# Carbonic anhydrase (cah-6), Caenorhabditis elegans [O02637]

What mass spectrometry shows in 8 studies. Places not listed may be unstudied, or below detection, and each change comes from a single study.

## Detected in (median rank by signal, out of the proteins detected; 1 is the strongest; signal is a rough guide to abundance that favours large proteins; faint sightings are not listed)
dauer larva  no. 1500 of 3100 (1 study)
larva  no. 2100 of 3300 (1 study)
whole organism  no. 3000 of 5200 (2 studies, 2500 to 3500)
whole body  no. 3000 of 5000 (2 studies, 2700 to 3300)
whole animal  no. 3700 of 6000 (1 study)

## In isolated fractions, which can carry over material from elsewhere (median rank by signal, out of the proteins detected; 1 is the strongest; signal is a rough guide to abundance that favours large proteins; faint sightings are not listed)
whole-animal lysate, soluble fraction  no. 1200 of 4000 (1 study)

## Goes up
soluble fraction of lysate from non-synchronized hsp-17 deletion Caenorhabditis elegans heated at 37 °C; added Sip1 vs no added chaperone: 1.6× (n=4)
whole 4-day-old adult Caenorhabditis elegans EG1285 unc-47p::GFP GABAergic reporter worms; 200 µg/mL silica nanoparticles vs water mock control: 1.6× (n=6)

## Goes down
insoluble fraction of lysate from non-synchronized hsp-17 deletion Caenorhabditis elegans heated at 37 °C; added Hsp16.2 vs no added chaperone: quantified only in lysate alone (n=4)
insoluble fraction of lysate from non-synchronized hsp-17 deletion Caenorhabditis elegans heated at 37 °C; added Sip1 vs no added chaperone: quantified only in lysate alone (n=4)
whole adult C. elegans worms; day 5 vs day 1 of adulthood, wild type: 2.1× (n=4)